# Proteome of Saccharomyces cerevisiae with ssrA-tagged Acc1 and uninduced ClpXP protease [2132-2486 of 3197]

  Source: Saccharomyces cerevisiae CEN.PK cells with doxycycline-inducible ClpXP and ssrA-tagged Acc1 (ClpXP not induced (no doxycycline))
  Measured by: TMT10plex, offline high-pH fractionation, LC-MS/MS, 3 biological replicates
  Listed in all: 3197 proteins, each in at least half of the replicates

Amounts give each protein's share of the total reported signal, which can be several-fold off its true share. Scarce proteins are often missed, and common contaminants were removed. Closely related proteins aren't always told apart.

Probable 26S proteasome regulatory subunit p28 (NAS6) [P50086]: 62 ppm; Diphthamide biosynthesis protein 4 (JJJ3) [P47138]: 62 ppm; Protein YIP4 (YIP4) [P53093]: 62 ppm; GID complex subunit 1 (VID30) [P53076]: 61 ppm; ATP-dependent DNA helicase SRS2 (SRS2) [P12954]: 61 ppm; Bud site selection protein RAX2 (RAX2) [Q12465]: 61 ppm; D-2-hydroxyglutarate--pyruvate transhydrogenase DLD2 (DLD2) [P46681]: 61 ppm; General transcription and DNA repair factor IIH subunit TFB1 (TFB1) [P32776]: 61 ppm; Protein SOK1 (SOK1) [P40317]: 61 ppm; Protein PBP4 (PBP4) [Q07362]: 61 ppm; Pre-mRNA-splicing factor ISY1 (ISY1) [P21374]: 61 ppm; Truncated non-functional calcium-binding mitochondrial carrier SAL1-1 (SAL1) [D6W196]: 61 ppm; Branchpoint-bridging protein (MSL5) [Q12186]: 61 ppm; Altered inheritance of mitochondria protein 36, mitochondrial (AIM36) [Q03798]: 61 ppm; Protein SKG3 (SKG3) [Q06315]: 61 ppm; Transcription factor MBP1 (MBP1) [P39678]: 61 ppm, found in 2 of 3; Twinfilin-1 (TWF1) [P53250]: 61 ppm; Serine/threonine-protein kinase CLA4 (CLA4) [P48562]: 61 ppm; ER membrane protein complex subunit 5 (EMC5) [P40540]: 61 ppm.
Large ribosomal subunit protein bL34m (YDR115W) [Q04598]: 61 ppm; N-glycosylation protein EOS1 (EOS1) [P53938]: 61 ppm; Heme-responsive zinc finger transcription factor HAP1 (HAP1) [P0CE41]: 61 ppm; Protein ECM25 (ECM25) [P32525]: 61 ppm; Enhancer of polycomb-like protein 1 (EPL1) [P43572]: 61 ppm; Small ribosomal subunit protein uS9m (MRPS9) [P38120]: 61 ppm; Mitofissin (ATG44) [Q2V2P4]: 61 ppm; Peroxisomal membrane protein PEX29 (PEX29) [Q03370]: 60 ppm; Arginyl-tRNA--protein transferase 1 (ATE1) [P16639]: 60 ppm; LSM complex subunit LSM2 (LSM2) [P38203]: 60 ppm; Monopolin complex subunit LRS4 (LRS4) [Q04087]: 60 ppm; GTP-binding protein RHO2 (RHO2) [P06781]: 60 ppm; GTP-binding protein CIN4 (CIN4) [P39110]: 60 ppm; tRNA:m(4)X modification enzyme TRM13 (TRM13) [Q12383]: 60 ppm; Histone deacetylase HDA1 (HDA1) [P53973]: 60 ppm; Iron-sulfur assembly protein 1 (ISA1) [Q07821]: 60 ppm; Protein ATP11, mitochondrial (ATP11) [P32453]: 60 ppm; N-acyl-phosphatidylethanolamine-hydrolyzing phospholipase D, mitochondrial (FMP30) [Q02883]: 60 ppm; Protein PUN1 (PUN1) [Q06991]: 60 ppm.
Putative pyridoxal kinase BUD16 (BUD16) [P39988]: 60 ppm; Ribonuclease T2-like (RNY1) [Q02933]: 59 ppm; Clathrin adapter accessory protein LAA2 (LAA2) [P32788]: 59 ppm; Altered inheritance of mitochondria protein 34, mitochondrial (AIM34) [Q03673]: 59 ppm; D-arabinose 1-dehydrogenase (ARA2) [Q04212]: 59 ppm, found in 2 of 3; Histidinol-phosphatase (HIS2) [P38635]: 59 ppm; UBX domain-containing protein 1 (SHP1) [P34223]: 59 ppm; Uncharacterized protein YPL245W (YPL245W) [Q12179]: 59 ppm; Alpha-1,3/1,6-mannosyltransferase ALG2 (ALG2) [P43636]: 59 ppm; Tyrosine-protein phosphatase YVH1 (YVH1) [Q02256]: 59 ppm; U1 small nuclear ribonucleoprotein 70 kDa homolog (SNP1) [Q00916]: 59 ppm; Protein ICE2 (ICE2) [P40499]: 59 ppm; Replication factor C subunit 1 (RFC1) [P38630]: 59 ppm; Copper-transporting ATPase (CCC2) [P38995]: 59 ppm; Protein MGA2 (MGA2) [P40578]: 59 ppm; Vacuolar amino acid transporter 5 (AVT5) [P38176]: 59 ppm; Syntaxin UFE1 (UFE1) [P41834]: 59 ppm; Cap-associated protein CAF20 (CAF20) [P12962]: 58 ppm; Phosducin-like protein 1 (PLP1) [Q04004]: 58 ppm.
Protein STB5 (STB5) [P38699]: 58 ppm; Probable electron transfer flavoprotein subunit alpha, mitochondrial (AIM45) [Q12480]: 58 ppm; DnaJ-like chaperone JEM1 (JEM1) [P40358]: 58 ppm; Vacuolar protein sorting-associated protein 21 (VPS21) [P36017]: 58 ppm; Phosphatidylinositol 4-phosphate 5-kinase MSS4 (MSS4) [P38994]: 58 ppm; Ribosomal lysine N-methyltransferase 2 (RKM2) [Q03942]: 58 ppm; 3-hydroxy-3-methylglutaryl-coenzyme A reductase 2 (HMG2) [P12684]: 58 ppm; Mediator of RNA polymerase II transcription subunit 12 (SRB8) [P25648]: 58 ppm; MICOS complex subunit MIC19 (MIC19) [P43594]: 58 ppm; Periodic tryptophan protein 1 (PWP1) [P21304]: 58 ppm; RNA polymerase-associated protein LEO1 (LEO1) [P38439]: 58 ppm; Golgi apparatus membrane protein TVP18 (TVP18) [Q04767]: 58 ppm; Importin subunit beta-5 (KAP114) [P53067]: 58 ppm; D-arabinose dehydrogenase [NAD(P)+] heavy chain (ARA1) [P38115]: 58 ppm; Vacuolar amino acid transporter 1 (AVT1) [P47082]: 58 ppm; Cell wall integrity sensor MID2 (MID2) [P36027]: 58 ppm; Putative protease AXL1 (AXL1) [P40851]: 57 ppm; Phosphate system positive regulatory protein PHO4 (PHO4) [P07270]: 57 ppm; Glutamyl-tRNA(Gln) amidotransferase subunit A, mitochondrial (HER2) [Q03557]: 57 ppm.
rRNA methyltransferase 1, mitochondrial (MRM1) [P25270]: 57 ppm; Importin subunit beta-3 (PSE1) [P32337]: 57 ppm, found in 2 of 3; Uncharacterized protein YLR363W-A (YLR363W-A) [Q3E747]: 57 ppm; mRNA export factor GLE1 (GLE1) [Q12315]: 57 ppm; Ornithine decarboxylase (SPE1) [P08432]: 57 ppm; Cytochrome c oxidase subunit 5A, mitochondrial (COX5A) [P00424]: 57 ppm, found in 2 of 3; Mitochondrial nuclease (NUC1) [P08466]: 57 ppm; Dol-P-Man:Man(7)GlcNAc(2)-PP-Dol alpha-1,6-mannosyltransferase (ALG12) [P53730]: 57 ppm; Uncharacterized protein YKL063C (YKL063C) [P35725]: 57 ppm; Carboxypeptidase Y-deficient protein 8 (PEP8) [P40335]: 57 ppm; ATP-dependent permease PDR12 (PDR12) [Q02785]: 57 ppm; Mitochondrial inner membrane i-AAA protease supercomplex subunit MGR3 (MGR3) [Q04472]: 57 ppm; Spermine synthase SPE4 (SPE4) [Q12455]: 57 ppm; Protein transport protein TIP20 (TIP20) [P33891]: 57 ppm; Oxaloacetate tautomerase FMP41, mitochondrial (FMP41) [P53889]: 56 ppm; Peroxisomal 2,4-dienoyl-CoA reductase SPS19 [(3E)-enoyl-CoA-producing] (SPS19) [P32573]: 56 ppm; Nucleus export protein BRL1 (BRL1) [P38770]: 56 ppm; Phosphatidylserine decarboxylase proenzyme 2 (PSD2) [P53037]: 56 ppm; Mitochondrial 15S rRNA processing factor CCM1 (CCM1) [P48237]: 56 ppm.
Mitogen-activated protein kinase SLT2/MPK1 (SLT2) [Q00772]: 56 ppm; Target of rapamycin complex subunit LST8 (LST8) [P41318]: 56 ppm; Synchronized import protein 1 (SYO1) [Q07395]: 56 ppm; Ras GTPase-activating-like protein IQG1 (IQG1) [Q12280]: 56 ppm; Serine/threonine-protein phosphatase 4 regulatory subunit 3 (PSY2) [P40164]: 56 ppm; Purine nucleoside phosphorylase (PNP1) [Q05788]: 56 ppm; Vacuolar amino acid transporter 6 (AVT6) [P40074]: 55 ppm, found in 2 of 3; UDP-N-acetylglucosamine transferase subunit ALG14 (ALG14) [P38242]: 55 ppm; Transcription factor IIIB 70 kDa subunit (BRF1) [P29056]: 55 ppm, found in 2 of 3; Calcium-binding protein NCS-1 (FRQ1) [Q06389]: 55 ppm; 23 kDa U4/U6.U5 small nuclear ribonucleoprotein component (SNU23) [Q12368]: 55 ppm; Altered inheritance of mitochondria protein 39, mitochondrial (AIM39) [Q08223]: 55 ppm; Protein MRH1 (MRH1) [Q12117]: 55 ppm; Mitochondrial-processing peptidase subunit beta (MAS1) [P10507]: 55 ppm; Mitochondrial import inner membrane translocase subunit TIM54 (TIM54) [P47045]: 55 ppm; Histone deacetylase complex subunit CTI6 (CTI6) [Q08923]: 55 ppm, found in 2 of 3; 5'-deoxynucleotidase YBR242W (YBR242W) [P38331]: 55 ppm; Centromere DNA-binding protein complex CBF3 subunit B (CEP3) [P40969]: 55 ppm; Glycogenin-2 (GLG2) [P47011]: 55 ppm.
Nuclear mRNA export protein SAC3 (SAC3) [P46674]: 55 ppm; Regulatory protein SIR3 (SIR3) [P06701]: 55 ppm; Serine/threonine-protein kinase PRR1 (PRR1) [P28708]: 55 ppm, found in 2 of 3; Homeostatic regulator of DAG (CRM2) [Q12275]: 55 ppm, found in 2 of 3; Phenylalanine--tRNA ligase, mitochondrial (MSF1) [P08425]: 55 ppm; Histone transcription regulator 3 (HIR3) [P47171]: 54 ppm; Dol-P-Glc:Glc(2)Man(9)GlcNAc(2)-PP-Dol alpha-1,2-glucosyltransferase (DIE2) [P50076]: 54 ppm; Casein kinase I homolog 1 (YCK1) [P23291]: 54 ppm, found in 2 of 3; ATP-dependent (S)-NAD(P)H-hydrate dehydratase (NNR2) [P36059]: 54 ppm, found in 2 of 3; Fumarate reductase 2 (OSM1) [P21375]: 54 ppm; DNA polymerase alpha subunit B (POL12) [P38121]: 54 ppm; Serine/threonine-protein kinase HRK1 (HRK1) [Q08732]: 54 ppm; GID complex subunit 5 (VID28) [P40547]: 54 ppm; Monothiol glutaredoxin-7 (GRX7) [P38068]: 54 ppm; Na(+)/H(+) antiporter (NHA1) [Q99271]: 54 ppm; Peptidyl-prolyl cis-trans isomerase B (CPR2) [P23285]: 54 ppm; U1 small nuclear ribonucleoprotein A (MUD1) [P32605]: 54 ppm; GTP-binding protein RHO3 (RHO3) [Q00245]: 53 ppm; Serine/threonine-protein kinase YPK3 (YPK3) [P38070]: 53 ppm.
Cytoplasmic tRNA 2-thiolation protein 2 (NCS2) [P53923]: 53 ppm; Sterol esterase 2 (YEH2) [Q07950]: 53 ppm, found in 2 of 3; MIOREX complex component 2 (COQ11) [Q05892]: 53 ppm; General transcription and DNA repair factor IIH subunit SSL1 (SSL1) [Q04673]: 53 ppm; E3 ubiquitin-protein ligase HEL2 (HEL2) [Q05580]: 53 ppm; Kinetochore protein NDC80 (NDC80) [P40460]: 53 ppm; Small ribosomal subunit protein uS3m (VAR1) [P02381]: 53 ppm; Intermediate cleaving peptidase 55 (ICP55) [P40051]: 53 ppm; Non-classical export protein 2 (NCE102) [Q12207]: 53 ppm; Mannosyltransferase regulator 4 (MNN4) [P36044]: 53 ppm; MIOREX complex component 12 (MRX12) [P47084]: 53 ppm; RQC trigger complex subunit RQT4 (RQT4) [P36119]: 53 ppm; Transcriptional regulatory protein SAP30 (SAP30) [P38429]: 53 ppm; Ribosome biogenesis protein YTM1 (YTM1) [Q12024]: 53 ppm; Monopolar spindle protein 2 (MPS2) [P53159]: 53 ppm; Hsp90 co-chaperone HCH1 (HCH1) [P53834]: 53 ppm; Thioredoxin-3, mitochondrial (TRX3) [P25372]: 53 ppm; Phospholipid-transporting ATPase accessory subunit CRF1 (YNR048W) [P53740]: 53 ppm; 5-formyltetrahydrofolate cyclo-ligase (FAU1) [P40099]: 53 ppm.
Phosphopantothenoylcysteine decarboxylase subunit SIS2 (SIS2) [P36024]: 53 ppm; Putative COX1/OXI3 intron 1 protein (AI1) [P03875]: 52 ppm, found in 2 of 3; 1-phosphatidylinositol 3-phosphate 5-kinase FAB1 (FAB1) [P34756]: 52 ppm; Glucan 1,3-beta-glucosidase I/II (EXG1) [P23776]: 52 ppm; Phenylalanine--tRNA ligase alpha subunit (FRS2) [P15625]: 52 ppm; Membrane-anchored lipid-binding protein SIP3 (SIP3) [P38717]: 52 ppm; Regulator of V-ATPase in vacuolar membrane protein 1 (RAV1) [P47104]: 52 ppm; Protein transport protein YIF1 (YIF1) [P53845]: 52 ppm; Autophagy-related protein 20 (ATG20) [Q07528]: 52 ppm; 1,3-beta-glucan synthase component GSC2 (GSC2) [P40989]: 52 ppm; Transcriptional regulatory protein RCO1 (RCO1) [Q04779]: 52 ppm; Profilin (PFY1) [P07274]: 52 ppm; Co-chaperone protein SBA1 (SBA1) [P28707]: 52 ppm; ADP-ribosylation factor-like protein 3 (ARL3) [Q02804]: 52 ppm; UBX domain-containing protein 5 (UBX5) [Q06682]: 52 ppm; Indoleamine 2,3-dioxygenase (BNA2) [P47125]: 52 ppm; Vacuolar amino acid transporter 7 (AVT7) [P40501]: 52 ppm; Nucleoside transporter FUN26 (FUN26) [P31381]: 52 ppm, found in 2 of 3; RHO1 GDP-GTP exchange protein 2 (ROM2) [P51862]: 52 ppm.
GRASP65 homolog protein 1 (GRH1) [Q04410]: 52 ppm; General amino acid permease AGP2 (AGP2) [P38090]: 52 ppm; Cytochrome oxidase assembly protein SHY1 (SHY1) [P53266]: 52 ppm; Thiamine biosynthetic bifunctional enzyme (THI6) [P41835]: 52 ppm; Guanine nucleotide-binding protein subunit beta 1 (GPB1) [Q08886]: 51 ppm; 26S proteasome regulatory subunit RPN10 (RPN10) [P38886]: 51 ppm; Chromatin assembly factor 1 subunit A (RLF2) [Q12495]: 51 ppm; Pre-mRNA-splicing factor BRR1 (BRR1) [Q99177]: 51 ppm; Nucleus-vacuole junction protein 1 (NVJ1) [P38881]: 51 ppm; DNA polymerase eta (RAD30) [Q04049]: 51 ppm; Allantoate permease (DAL5) [P15365]: 51 ppm, found in 2 of 3; UPF0303 protein YBR137W (YBR137W) [P38276]: 51 ppm; Chromatin assembly factor 1 subunit B (CAC2) [Q04199]: 51 ppm; Vacuolar protein sorting-associated protein 3 (VPS3) [P23643]: 51 ppm; Transcriptional regulatory protein RXT2 (RXT2) [P38255]: 51 ppm; Altered inheritance of mitochondria protein 23, mitochondrial (AIM23) [P47015]: 51 ppm; Probable metalloreductase AIM14 (AIM14) [P53109]: 51 ppm; Proline-rich protein LAS17 (LAS17) [Q12446]: 51 ppm; Importin beta-like protein KAP122 (KAP122) [P32767]: 51 ppm.
Spindle pole body component SPC98 (SPC98) [P53540]: 51 ppm, found in 2 of 3; 3,4-dihydroxy-2-butanone 4-phosphate synthase (RIB3) [Q99258]: 51 ppm; Exosome complex component RRP42 (RRP42) [Q12277]: 50 ppm; Conserved oligomeric Golgi complex subunit 4 (COG4) [Q06096]: 50 ppm, found in 2 of 3; Guanine nucleotide exchange factor subunit RGP1 (RGP1) [P16664]: 50 ppm; Phosphate system positive regulatory protein PHO81 (PHO81) [P17442]: 50 ppm; Protein ZRG17 (ZRG17) [P53735]: 50 ppm, found in 2 of 3; Membrane-anchored lipid-binding protein LAM5 (LAM5) [P43560]: 50 ppm; DNA repair protein RAD9 (RAD9) [P14737]: 50 ppm; Dolichyldiphosphatase (CAX4) [P53223]: 50 ppm; Probable proline--tRNA ligase, mitochondrial (AIM10) [P39965]: 50 ppm; Tryptophan--tRNA ligase, mitochondrial (MSW1) [P04803]: 50 ppm; TEL2-interacting protein 1 (TTI1) [P36097]: 50 ppm; RNA end formation protein 2 (REF2) [P42073]: 50 ppm; ER membrane protein complex subunit 4 (EMC4) [P53073]: 50 ppm; Putative nitroreductase HBN1 (HBN1) [Q96VH4]: 50 ppm; Respiratory growth induced protein 1 (RGI1) [P40043]: 50 ppm; Hydroxymethylpyrimidine/phosphomethylpyrimidine kinase THI20 (THI20) [Q08224]: 50 ppm; Vacuolar transporter chaperone 3 complex subunit 3 (VTC3) [Q02725]: 50 ppm.
Serine/threonine-protein kinase KIC1 (KIC1) [P38692]: 50 ppm; Myosin light chain 1 (MLC1) [P53141]: 50 ppm; NADPH-dependent diflavin oxidoreductase 1 (TAH18) [Q12181]: 50 ppm, found in 2 of 3; DBF2 kinase activator protein MOB1 (MOB1) [P40484]: 50 ppm; Reduced viability upon starvation protein 167 (RVS167) [P39743]: 50 ppm; Membrane-anchored lipid-binding protein YSP2 (YSP2) [Q06681]: 50 ppm; Pre-rRNA-processing protein FHL1 (FHL1) [P39521]: 50 ppm; Uncharacterized transporter SLY41 (SLY41) [P22215]: 49 ppm, found in 2 of 3; Outer spore wall protein 7 (OSW7) [P43611]: 49 ppm; Altered inheritance of mitochondria protein 19, mitochondrial (AIM19) [P40502]: 49 ppm; Protein LDB19 (LDB19) [Q12502]: 49 ppm; Casein kinase I homolog 3 (YCK3) [P39962]: 49 ppm; Protein phosphatase 2C homolog 3 (PTC3) [P34221]: 49 ppm; Histone deacetylase RPD3 (RPD3) [P32561]: 49 ppm; Free methionine-R-sulfoxide reductase (YKL069W) [P36088]: 49 ppm; Protein PCF11 (PCF11) [P39081]: 49 ppm; Trafficking protein particle complex II-specific subunit 65 (TRS65) [P32893]: 49 ppm; Sorting nexin-4 (SNX4) [P47057]: 49 ppm; Restriction of telomere capping protein 1 (RTC1) [Q08281]: 49 ppm.
Casein kinase II subunit beta' (CKB2) [P38930]: 49 ppm; Nucleoporin NUP85 (NUP85) [P46673]: 48 ppm; Serine/threonine-protein kinase/endoribonuclease IRE1 (IRE1) [P32361]: 48 ppm; Protein SPT2 (SPT2) [P06843]: 48 ppm; Ribosomal RNA-processing protein 7 (RRP7) [P25368]: 48 ppm; Uncharacterized protein YKR078W (YKR078W) [P36158]: 48 ppm; Mitochondrial ornithine transporter 1 (ORT1) [Q12375]: 48 ppm; Uncharacterized protein YLR257W (YLR257W) [Q06146]: 48 ppm; Cell division control protein 45 (CDC45) [Q08032]: 48 ppm; F-box protein MET30 (MET30) [P39014]: 48 ppm; Uncharacterized protein YMR265C (YMR265C) [Q03508]: 48 ppm; mRNA stability protein IGO1 (IGO1) [P53897]: 48 ppm, found in 2 of 3; Ubiquitin-ribosomal protein eS31 fusion protein (RPS31) [P05759]: 48 ppm; Protein arginine N-methyltransferase HSL7 (HSL7) [P38274]: 48 ppm; Mitochondrial chaperone TCM62 (TCM62) [P38228]: 48 ppm; LAS seventeen-binding protein 5 (LSB5) [P25369]: 48 ppm; Proline utilization trans-activator (PUT3) [P25502]: 48 ppm; Saccharopepsin (PEP4) [P07267]: 48 ppm; Protein SAP1 (SAP1) [P39955]: 48 ppm.
Protein kinase-like protein SCY1 (SCY1) [P53009]: 48 ppm, found in 2 of 3; Mitochondrial adapter protein MCP1 (MCP1) [Q12106]: 48 ppm; Tubulin alpha-1 chain (TUB1) [P09733]: 48 ppm; Structural maintenance of chromosomes protein 6 (SMC6) [Q12749]: 48 ppm; AP-2 complex subunit mu (APM4) [Q99186]: 48 ppm; Serine/threonine-protein kinase AKL1 (AKL1) [P38080]: 48 ppm; Rho-GTPase-activating protein RGD2 (RGD2) [P43556]: 48 ppm; Protein OCA4 (OCA4) [P25366]: 48 ppm, found in 2 of 3; DNA-directed RNA polymerase II subunit RPB7 (RPB7) [P34087]: 47 ppm; Vacuolar zinc transporter COT1 (COT1) [P32798]: 47 ppm; Lipid droplet-associated triacylglycerol lipase (YPR147C) [Q06522]: 47 ppm, found in 2 of 3; Decapping nuclease RAI1 (RAI1) [P53063]: 47 ppm; Mitochondrial inner membrane i-AAA protease supercomplex subunit MGR1 (MGR1) [P25573]: 47 ppm; Phosphatidylinositol 4,5-bisphosphate 5-phosphatase INP51 (INP51) [P40559]: 47 ppm; U1 SNP1-associating protein 1 (USA1) [Q03714]: 47 ppm; SPS-sensor serine protease component SSY5 (SSY5) [P47002]: 47 ppm; Protein SYG1 (SYG1) [P40528]: 47 ppm; Suppressor protein MPT5 (MPT5) [P39016]: 47 ppm, found in 2 of 3; Serine/threonine-protein kinase HAL4/SAT4 (SAT4) [P25333]: 47 ppm.
Cytochrome c oxidase assembly protein COX11, mitochondrial (COX11) [P19516]: 47 ppm; Spindle pole body component SPC97 (SPC97) [P38863]: 47 ppm; Glycine--tRNA ligase 2 (GRS2) [Q06817]: 47 ppm; Protein SQS1 (SQS1) [P53866]: 47 ppm; Chromatin structure-remodeling complex subunit SFH1 (SFH1) [Q06168]: 47 ppm; Dolichyl-phosphate-mannose--protein mannosyltransferase 3 (PMT3) [P47190]: 47 ppm, found in 2 of 3; Uncharacterized ATP-dependent helicase IRC5 (IRC5) [P43610]: 46 ppm; Ribosome biogenesis protein SSF1 (SSF1) [P38789]: 46 ppm; DNA repair protein RAD4 (RAD4) [P14736]: 46 ppm; Target of rapamycin complex 2 subunit TSC11 (TSC11) [P40061]: 46 ppm; E3 ubiquitin-protein ligase DMA2 (DMA2) [P53924]: 46 ppm; Upstream activation factor subunit UAF30 (UAF30) [Q08747]: 46 ppm; Inner membrane assembly complex subunit 22 (INA22) [P40576]: 46 ppm; AP-3 complex subunit mu (APM3) [P38153]: 46 ppm, found in 2 of 3; Probable tubulin--tyrosine ligase PBY1 (PBY1) [P38254]: 46 ppm; Cytochrome b-c1 complex subunit 10, mitochondrial (QCR10) [P37299]: 46 ppm; Uncharacterized protein YFR016C (YFR016C) [P43597]: 46 ppm; Inclusion body clearance protein IML2 (IML2) [P47031]: 46 ppm; Nucleoporin NUP60 (NUP60) [P39705]: 46 ppm, found in 2 of 3.
Uncharacterized transporter YNL095C (YNL095C) [P53932]: 46 ppm; Target of rapamycin complex 1 subunit KOG1 (KOG1) [P38873]: 46 ppm; EST/SMG-like protein 2 (ESL2) [P36168]: 46 ppm; tRNA-specific adenosine deaminase 1 (TAD1) [P53065]: 46 ppm; SVF1-like protein YDR222W (YDR222W) [Q04925]: 45 ppm; Large ribosomal subunit protein eL15B (RPL15B) [P54780]: 45 ppm; ERAD-associated E3 ubiquitin-protein ligase component HRD3 (HRD3) [Q05787]: 45 ppm; Rab guanine nucleotide exchange factor SEC2 (SEC2) [P17065]: 45 ppm; Small ribosomal subunit protein mS35 (RSM24) [Q03976]: 45 ppm; Nicotinamide mononucleotide adenylyltransferase (POF1) [P25576]: 45 ppm, found in 2 of 3; Alcohol dehydrogenase 5 (ADH5) [P38113]: 45 ppm; DNA-directed RNA polymerases I, II, and III subunit RPABC3 (RPB8) [P20436]: 45 ppm; Myb-like DNA-binding protein BAS1 (BAS1) [P22035]: 45 ppm; Transmembrane E3 ubiquitin-protein ligase 1 (TUL1) [P36096]: 45 ppm; Exosome complex component RRP45 (RRP45) [Q05636]: 45 ppm; Putative oxidoreductase TDA3 (TDA3) [P38758]: 45 ppm; Transcription factor tau 91 kDa subunit (TFC6) [Q06339]: 45 ppm; DNA repair protein RAD5 (RAD5) [P32849]: 44 ppm; Uncharacterized protein YGR117C (YGR117C) [P53270]: 44 ppm, found in 2 of 3.
Phosphatidylinositol 4,5-bisphosphate-binding protein SLM2 (SLM2) [P53955]: 44 ppm; Peroxisomal membrane protein PEX31 (PEX31) [P53203]: 44 ppm; Chromosome transmission fidelity protein 18 (CTF18) [P49956]: 44 ppm; Pre-mRNA-processing ATP-dependent RNA helicase PRP5 (PRP5) [P21372]: 44 ppm; DNA mismatch repair protein MLH1 (MLH1) [P38920]: 44 ppm, found in 2 of 3; Vesicle-associated membrane protein-associated protein SCS2 (SCS2) [P40075]: 44 ppm; Ubiquitin-conjugating enzyme E2 1 (UBC1) [P21734]: 44 ppm; RNA exonuclease 1 (RNH70) [P53331]: 44 ppm; U3 small nucleolar RNA-associated protein 18 (UTP18) [P40362]: 44 ppm; Sigma-like sequence protein 1, mitochondrial (SLS1) [P42900]: 44 ppm; YAP1-binding protein 2 (YBP2) [P53169]: 44 ppm; Nucleoporin NUP100/NSP100 (NUP100) [Q02629]: 44 ppm; Heat shock protein SSA1 (SSA1) [P10591]: 44 ppm; Nuclear membrane organization protein APQ12 (APQ12) [P40532]: 44 ppm; ELMO family protein LMO1 (LMO1) [Q07799]: 44 ppm; Syntaxin PEP12 (PEP12) [P32854]: 44 ppm; Glutaredoxin-2 (GRX2) [P17695]: 44 ppm; Alpha-1,2-mannosyltransferase ALG9 (ALG9) [P53868]: 44 ppm; GTP-binding protein RHO5 (RHO5) [P53879]: 44 ppm, found in 2 of 3.
Choline transporter (HNM1) [P19807]: 44 ppm; Protein SYS1 (SYS1) [P41544]: 44 ppm, found in 2 of 3; Endopolyphosphatase (PPN1) [Q04119]: 43 ppm; Serine/threonine-protein kinase KIN2 (KIN2) [P13186]: 43 ppm; Pantothenate kinase CAB1 (CAB1) [Q04430]: 43 ppm, found in 2 of 3; Vacuolar fusion protein MON1 (MON1) [P53129]: 43 ppm; Inositol phosphorylceramide synthase regulatory subunit KEI1 (KEI1) [Q06346]: 43 ppm; Orotate phosphoribosyltransferase 2 (URA10) [P30402]: 43 ppm; Uncharacterized membrane protein YHL071W (YHL017W) [P38745]: 43 ppm; Polyphosphoinositide phosphatase (FIG4) [P42837]: 43 ppm; Protein LUC7 (LUC7) [Q07508]: 43 ppm; Protein BZZ1 (BZZ1) [P38822]: 43 ppm; 6-phosphogluconolactonase-like protein 1 (SOL1) [P50278]: 43 ppm; Bud site selection protein 4 (BUD4) [P47136]: 42 ppm; Probable dolichyl-phosphate-mannose--protein mannosyltransferase 7 (PMT7) [Q06644]: 42 ppm, found in 2 of 3; High affinity cysteine transporter (YCT1) [Q12235]: 42 ppm; BNI1-related protein 1 (BNR1) [P40450]: 42 ppm; E3 ubiquitin-protein ligase MAG2 (MAG2) [Q06436]: 42 ppm; Serine palmitoyltransferase 1 (LCB1) [P25045]: 42 ppm.
MIOREX complex component 9 (MRX9) [Q07349]: 42 ppm; SET domain-containing protein 3 (SET3) [P36124]: 42 ppm; Pre-mRNA-splicing factor SYF2 (SYF2) [P53277]: 42 ppm, found in 2 of 3; J protein JJJ1 (JJJ1) [P53863]: 42 ppm; Rho-GTPase-activating protein LRG1 (LRG1) [P35688]: 42 ppm; DNA damage-binding protein CMR1 (CMR1) [Q12510]: 42 ppm, found in 2 of 3; ATP synthase subunit epsilon, mitochondrial (ATP15) [P21306]: 42 ppm; Serine/threonine-protein kinase PTK1/STK1 (PTK1) [P36002]: 42 ppm, found in 2 of 3; Dol-P-Man:Man(5)GlcNAc(2)-PP-Dol alpha-1,3-mannosyltransferase (ALG3) [P38179]: 42 ppm; Large ribosomal subunit protein eL8A (RPL8A) [P17076]: 42 ppm; Protein MPE1 (MPE1) [P35728]: 42 ppm; Rho-type GTPase-activating protein 2 (RGA2) [Q06407]: 42 ppm; Serine/threonine-protein kinase PSK1 (PSK1) [P31374]: 42 ppm.